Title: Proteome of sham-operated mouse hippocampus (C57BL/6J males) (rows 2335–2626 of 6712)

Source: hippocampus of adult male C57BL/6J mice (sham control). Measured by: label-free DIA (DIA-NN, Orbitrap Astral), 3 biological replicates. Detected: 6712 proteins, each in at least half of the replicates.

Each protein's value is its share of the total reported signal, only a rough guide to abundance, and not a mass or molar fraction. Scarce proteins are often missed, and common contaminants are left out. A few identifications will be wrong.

Gene	Protein	Abundance (ppm)
Lrrc8a	Volume-regulated anion channel subunit LRRC8A	46
Slc25a18	Mitochondrial glutamate carrier 2	46
Gga1	ADP-ribosylation factor-binding protein GGA1	46
Osgep	tRNA N6-adenosine threonylcarbamoyltransferase	46
Pepd	Xaa-Pro dipeptidase	46
Cdc42ep4	Cdc42 effector protein 4	46
Pbdc1	Protein PBDC1	46
Ttc9c	Tetratricopeptide repeat protein 9C	46
Exoc1	Exocyst complex component 1	46
Pdlim5	PDZ and LIM domain protein 5	46
Tfrc	Transferrin receptor protein 1	46
Pfdn2	Prefoldin subunit 2	46
Adprs	ADP-ribosylhydrolase ARH3	46
Gpx1	Glutathione peroxidase 1	46
Aacs	Acetoacetyl-CoA synthetase	45
Chmp3	Charged multivesicular body protein 3	45
Ssb	Lupus La protein homolog	45
Coro2a	Coronin-2A	45
Huwe1	E3 ubiquitin-protein ligase HUWE1	45
Gal3st4	Galactose-3-O-sulfotransferase 4	45
Prrt3	Proline-rich transmembrane protein 3	45
Acot11	Acyl-coenzyme A thioesterase 11	45
Slit1	Slit homolog 1 protein	45
Cd81	CD81 antigen	45
Pgm3	Phosphoacetylglucosamine mutase	45
Gabarapl1	Gamma-aminobutyric acid receptor-associated protein-like 1	45
Mecr	Enoyl-[acyl-carrier-protein] reductase, mitochondrial	45
Cacng3	Voltage-dependent calcium channel gamma-3 subunit	45
Kars1	Lysine--tRNA ligase	45
Scarb2	Lysosome membrane protein 2	45
Gca	Grancalcin	45
Vps11	Vacuolar protein sorting-associated protein 11 homolog	45
Arhgap32	Rho GTPase-activating protein 32	45
Tbcel	Tubulin-specific chaperone cofactor E-like protein	45
Naga	Alpha-N-acetylgalactosaminidase	45
Kcnma1	Calcium-activated potassium channel subunit alpha-1	45
Raly	RNA-binding protein Raly	45
Armc8	Armadillo repeat-containing protein 8	45
Nudt2	Bis(5'-nucleosyl)-tetraphosphatase [asymmetrical]	45
Aldh18a1	Delta-1-pyrroline-5-carboxylate synthase	45
Sema4b	Semaphorin-4B	45
Ppp6r2	Serine/threonine-protein phosphatase 6 regulatory subunit 2	45
Ralbp1	RalA-binding protein 1	44
Apeh	Acylamino-acid-releasing enzyme	44
Edf1	Endothelial differentiation-related factor 1	44
Pcdhgc5	Pcdhgc5 protein	44
Celf2	CUGBP Elav-like family member 2	44
Clic1	Chloride intracellular channel protein 1	44
Fam169a	Soluble lamin-associated protein of 75 kDa	44
Vtn	Vitronectin	44
Prkag2	5'-AMP-activated protein kinase subunit gamma-2	44
Pdk1	[Pyruvate dehydrogenase (acetyl-transferring)] kinase isozyme 1, mitochondrial	44
Nucks1	Nuclear ubiquitous casein and cyclin-dependent kinase substrate 1	44
Ncoa7	Nuclear receptor coactivator 7	44
Serpinc1	Antithrombin-III	44
Vps33b	Vacuolar protein sorting-associated protein 33B	44
Get1	Guided entry of tail-anchored proteins factor 1	44
Cfdp1	Craniofacial development protein 1	44
Nudt5	ADP-sugar pyrophosphatase	44
Rexo2	Oligoribonuclease, mitochondrial	44
Chmp6	Charged multivesicular body protein 6	44
Nrdc	Nardilysin	44
Pigs	GPI-anchor transamidase component PIGS	44
Snx15	Sorting nexin-15	44
Ccdc6	Coiled-coil domain-containing protein 6	44
Mrpl11	Large ribosomal subunit protein uL11m	44
Zng1	Zinc-regulated GTPase metalloprotein activator 1	44
Ubl3	Ubiquitin-like protein 3	44
Tmod1	Tropomodulin-1	44
Mical3	[F-actin]-monooxygenase MICAL3	44
Lamp2	Lysosome-associated membrane glycoprotein 2	44
Pnpo	Pyridoxine-5'-phosphate oxidase	44
Mtmr6	Phosphatidylinositol-3,5-bisphosphate 3-phosphatase MTMR6	43
Acy1	Aminoacylase-1	43
Dnajb2	DnaJ homolog subfamily B member 2	43
Tamm41	Phosphatidate cytidylyltransferase, mitochondrial	43
Mpp3	MAGUK p55 subfamily member 3	43
Tln1	Talin-1	43
Pdcd5	Programmed cell death protein 5	43
Aarsd1	Alanyl-tRNA editing protein Aarsd1	43
Rab27b	Ras-related protein Rab-27B	43
Ubfd1	Ubiquitin domain-containing protein UBFD1	43
Arhgap5	Rho GTPase-activating protein 5	43
Slc9a6	Sodium/hydrogen exchanger 6	43
Qars1	Glutamine--tRNA ligase	43
Lrrc40	Leucine-rich repeat-containing protein 40	43
4931406C07Rik	RIKEN cDNA 4931406C07 gene	43
Apex1	DNA repair nuclease/redox regulator APEX1	43
Lrpap1	Alpha-2-macroglobulin receptor-associated protein	43
Slitrk3	SLIT and NTRK-like protein 3	43
Rapgef6	Rap guanine nucleotide exchange factor (GEF) 6	43
Snrnp200	U5 small nuclear ribonucleoprotein 200 kDa helicase	43
Atat1	Alpha-tubulin N-acetyltransferase 1	43
Acsl1	Long-chain-fatty-acid--CoA ligase 1	43
Robo2	Roundabout homolog 2	43
Megf9	Multiple epidermal growth factor-like domains protein 9	43
Cpox	Oxygen-dependent coproporphyrinogen-III oxidase, mitochondrial	43
Fnbp1l	Formin-binding protein 1-like	43
Iglon5	IgLON family member 5	43
Ech1	Delta(3,5)-Delta(2,4)-dienoyl-CoA isomerase, mitochondrial	43
Fam136a	Protein FAM136A	43
Ddx19a	ATP-dependent RNA helicase DDX19A	43
Prmt8	Protein arginine N-methyltransferase 8	43
Ank3	480-kDa ankyrinG	43
Ptgr3	Prostaglandin reductase-3	43
Cops7b	COP9 signalosome complex subunit 7b	43
Aqp1	Aquaporin-1	43
Rtn4r	Reticulon-4 receptor	43
Ubr4	E3 ubiquitin-protein ligase UBR4	43
Tnpo2	Transportin-2	43
Tcea1	Transcription elongation factor A protein 1	43
Nadk2	NAD kinase 2, mitochondrial	43
Glg1	Golgi apparatus protein 1	43
Tia1	Cytotoxic granule associated RNA binding protein TIA1	43
Habp4	Intracellular hyaluronan-binding protein 4	43
Plin3	Perilipin-3	43
Cspg4	Chondroitin sulfate proteoglycan 4	43
Plcxd3	PI-PLC X domain-containing protein 3	43
Wipf2	WAS/WASL-interacting protein family member 2	42
Snx4	Sorting nexin-4	42
Hnrnpll	Heterogeneous nuclear ribonucleoprotein L-like	42
Tnc	Tenascin	42
Creld1	Protein disulfide isomerase Creld1	42
Ciapin1	Anamorsin	42
Mtor	Serine/threonine-protein kinase mTOR	42
Mccc2	Methylcrotonoyl-CoA carboxylase beta chain, mitochondrial	42
Ptgr2	Prostaglandin reductase 2	42
Brinp1	BMP/retinoic acid-inducible neural-specific protein 1	42
Cpt1c	Palmitoyl thioesterase CPT1C	42
Nrp1	Neuropilin-1	42
Folh1	Glutamate carboxypeptidase 2	42
Htt	Huntingtin	42
Kit	Mast/stem cell growth factor receptor Kit	42
Clns1a	Methylosome subunit pICln	42
Fam120c	Constitutive coactivator of PPAR-gamma-like protein 2	42
Osbpl6	Oxysterol-binding protein-related protein 6	42
Mblac2	Acyl-coenzyme A thioesterase MBLAC2	42
Rab11fip5	Rab11 family-interacting protein 5	42
Spart	Spartin	42
Cacnb4	Voltage-dependent L-type calcium channel subunit beta-4	42
Cars1	Cysteine--tRNA ligase, cytoplasmic	42
Gmppb	Mannose-1-phosphate guanylyltransferase catalytic subunit beta	42
Cetn2	Centrin-2	42
Ttpal	Alpha-tocopherol transfer protein-like	42
Sae1	SUMO-activating enzyme subunit 1	42
Rbbp4	Histone-binding protein RBBP4	42
Slc27a4	Long-chain fatty acid transport protein 4	42
Prkaa2	5'-AMP-activated protein kinase catalytic subunit alpha-2	42
Adissp	Adipose-secreted signaling protein	41
Bcl2l1	Bcl-2-like protein 1	41
Abcf1	ATP-binding cassette sub-family F member 1	41
Rpl35	Large ribosomal subunit protein uL29	41
Oscp1	Protein OSCP1	41
Reps2	RalBP1-associated Eps domain-containing protein 2	41
Ptpre	Receptor-type tyrosine-protein phosphatase epsilon	41
Fbxo7	F-box only protein 7	41
Fam171b	Protein FAM171B	41
F8a1	40-kDa huntingtin-associated protein	41
Anxa2	Annexin A2	41
Pam	Peptidyl-glycine alpha-amidating monooxygenase	41
Fermt2	Fermitin family homolog 2	41
Celf4	CUGBP Elav-like family member 4	41
Tars2	Threonine--tRNA ligase, mitochondrial	41
Abhd16a	Phosphatidylserine lipase ABHD16A	41
Slc39a10	Zinc transporter ZIP10	41
Kpna1	Importin subunit alpha-5	41
Prpsap1	Phosphoribosyl pyrophosphate synthase-associated protein 1	41
Eif3b	Eukaryotic translation initiation factor 3 subunit B	41
Crtc1	CREB-regulated transcription coactivator 1	41
Rpl22l1	Ribosomal protein eL22-like 1	41
Arglu1	Arginine and glutamate-rich protein 1	41
Srsf6	Serine/arginine-rich splicing factor 6	41
Ctnna1	Catenin alpha-1	41
Bcat2	Branched-chain-amino-acid aminotransferase, mitochondrial	41
Abcb7	Iron-sulfur clusters transporter ABCB7, mitochondrial	41
Emc8	ER membrane protein complex subunit 8	41
Kcna2	Potassium voltage-gated channel subfamily A member 2	41
Kcna3	Potassium voltage-gated channel subfamily A member 3	41
Arhgef9	Rho guanine nucleotide exchange factor 9	41
Rbm8a	RNA-binding protein 8A	41
Gde1	Glycerophosphodiester phosphodiesterase 1	40
Pfdn4	Prefoldin subunit 4	40
Srpk2	SRSF protein kinase 2	40
Urod	Uroporphyrinogen decarboxylase	40
Fyn	Tyrosine-protein kinase Fyn	40
Spcs2	Signal peptidase complex subunit 2	40
Cacna2d2	Voltage-dependent calcium channel subunit alpha-2/delta-2	40
Cxadr	Coxsackievirus and adenovirus receptor homolog	40
Fmnl2	Formin-like protein 2	40
Gabrb3	Gamma-aminobutyric acid receptor subunit beta-3	40
Lamtor5	Ragulator complex protein LAMTOR5	40
Lgi3	Leucine-rich repeat LGI family member 3	40
Tubgcp2	Gamma-tubulin complex component 2	40
Mrpl37	Large ribosomal subunit protein mL37	40
Mtx3	Metaxin	40
Kif3a	Kinesin-like protein KIF3A	40
Acan	Aggrecan core protein	40
Chm	Rab proteins geranylgeranyltransferase component A 1	40
Sf3a2	Splicing factor 3A subunit 2	40
Ptpn9	Tyrosine-protein phosphatase non-receptor type 9	40
Rap2a	Ras-related protein Rap-2a	40
Tesc	Calcineurin B homologous protein 3	40
Camk1	Calcium/calmodulin-dependent protein kinase type 1	40
Coq10a	Coenzyme Q10A	40
Commd2	COMM domain-containing protein 2	40
Map6d1	MAP6 domain-containing protein 1	40
Nedd4	E3 ubiquitin-protein ligase NEDD4	40
Rab30	Ras-related protein Rab-30	40
Pabpc4	Polyadenylate-binding protein	40
Ssrp1	FACT complex subunit SSRP1	40
Serac1	Protein SERAC1	40
Fam131b	Protein FAM131B	40
Pcdh7	Protocadherin 7	40
Uap1l1	UDP-N-acetylhexosamine pyrophosphorylase-like protein 1	40
Spag7	Sperm-associated antigen 7	40
Sirt5	NAD-dependent protein deacylase sirtuin-5, mitochondrial	40
Tjp1	Tight junction protein 1	40
Aimp2	Aminoacyl tRNA synthase complex-interacting multifunctional protein 2	40
Txndc5	Thioredoxin domain-containing protein 5	40
Parp14	Protein mono-ADP-ribosyltransferase PARP14	40
Txn2	Thioredoxin, mitochondrial	40
Nos1	Nitric oxide synthase 1	40
Rbmxl1	RNA binding motif protein, X-linked-like-1	40
Pfdn5	Prefoldin subunit 5	40
Cmbl	Carboxymethylenebutenolidase homolog	40
Mettl26	Methyltransferase-like 26	40
Csad	Cysteine sulfinic acid decarboxylase	40
Lyst	Lysosomal-trafficking regulator	39
Clvs2	Clavesin-2	39
Spon1	Spondin-1	39
Efl1	Elongation factor-like GTPase 1	39
Actl6b	Actin-like protein 6B	39
Echdc2	Enoyl-CoA hydratase domain-containing protein 2, mitochondrial	39
Cat	Catalase	39
Fyttd1	UAP56-interacting factor	39
Rab3ip	Rab-3A-interacting protein	39
Slc16a1	Monocarboxylate transporter 1	39
Ift22	Intraflagellar transport protein 22 homolog	39
Lamc1	Laminin subunit gamma-1	39
Dgke	Diacylglycerol kinase epsilon	39
Cpeb2	Cytoplasmic polyadenylation element-binding protein 2	39
Acp6	Lysophosphatidic acid phosphatase type 6	39
Uqcc1	Ubiquinol-cytochrome c reductase complex assembly factor 1	39
A2m	Alpha-2-macroglobulin-P	39
Acss1	Acetyl-coenzyme A synthetase 2-like, mitochondrial	39
Ttll12	Tubulin--tyrosine ligase-like protein 12	39
Rmdn3	Regulator of microtubule dynamics protein 3	39
Pde4b	Phosphodiesterase	39
Shroom2	Protein Shroom2	39
Myh14	Myosin-14	39
Prepl	Prolyl endopeptidase-like	39
Eif3i	Eukaryotic translation initiation factor 3 subunit I	39
Ociad2	OCIA domain-containing protein 2	39
Dcaf8	DDB1- and CUL4-associated factor 8	39
Sarnp	SAP domain-containing ribonucleoprotein	39
Bpgm	Bisphosphoglycerate mutase	39
Lyrm4	LYR motif-containing protein 4	39
Vps16	Vacuolar protein sorting-associated protein 16 homolog	39
Srrm2	Serine/arginine repetitive matrix protein 2	39
Cnih2	Protein cornichon homolog 2	39
Zfr	Zinc finger RNA-binding protein	39
Akt3	RAC-gamma serine/threonine-protein kinase	39
Ndufab1	Acyl carrier protein, mitochondrial	39
Sdc4	Syndecan-4	39
Skic8	Superkiller complex protein 8	39
Ppp1r11	E3 ubiquitin-protein ligase PPP1R11	39
Purg	Purine-rich element-binding protein gamma	39
Endog	Endonuclease G, mitochondrial	39
Acta2	Actin, aortic smooth muscle	39
Ostf1	Osteoclast-stimulating factor 1	39
Rufy2	RUN and FYVE domain-containing protein 2	39
Tmem121b	Transmembrane protein 121B	39
Ephb2	Ephrin type-B receptor 2	39
Eps8	Epidermal growth factor receptor kinase substrate 8	39
Smarcc2	SWI/SNF complex subunit SMARCC2	39
Eps15	Epidermal growth factor receptor substrate 15	39
Sf3a3	Splicing factor 3A subunit 3	39
Bag5	BAG family molecular chaperone regulator 5	38
Wnk2	Serine/threonine-protein kinase WNK2	38
Tbc1d15	TBC1 domain family member 15	38
Ccdc177	Coiled-coil domain-containing protein 177	38
Cpt2	Carnitine O-palmitoyltransferase 2, mitochondrial	38
Fahd2a	Oxaloacetate tautomerase Fahd2a, mitochondrial	38
Rilpl1	RILP-like protein 1	38
Ppp1r12a	Protein phosphatase 1 regulatory subunit 12A	38
Rabgap1	Rab GTPase-activating protein 1	38
Ccdc22	Coiled-coil domain-containing protein 22	38
Smdt1	Essential MCU regulator, mitochondrial	38
Amer2	APC membrane recruitment protein 2	38
Gm5478	Predicted pseudogene 5478	38
Pitrm1	Presequence protease, mitochondrial	38
Adgrb2	Adhesion G protein-coupled receptor B2	38